Title: Putative enzyme (PA14_40030), Pseudomonas aeruginosa [A0A0H2Z8W6]

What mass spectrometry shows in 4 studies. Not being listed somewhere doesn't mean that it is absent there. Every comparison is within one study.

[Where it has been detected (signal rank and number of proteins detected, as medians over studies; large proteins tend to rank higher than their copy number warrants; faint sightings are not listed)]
- pellicle biofilm; rank 980 of 1800 (1 study)

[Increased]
- nutrient-replete growth vs 48 h nitrogen starvation, in Pseudomonas aeruginosa UCBPP-PA14 cells in MOPS minimal medium: 87x (n=4)
- 6 h vs 1 h of growth, in Pseudomonas aeruginosa PA14 liquid cultures: 1.5x (n=4)

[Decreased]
- SsoPox W263I lactonase vs inactive SsoPox 5A8, in Pseudomonas aeruginosa PA14 cultures: 3.4x (n=4)
- SsoPox W263I plus GcL lactonases vs inactive SsoPox 5A8, in Pseudomonas aeruginosa PA14 cultures: 2.6x (n=4)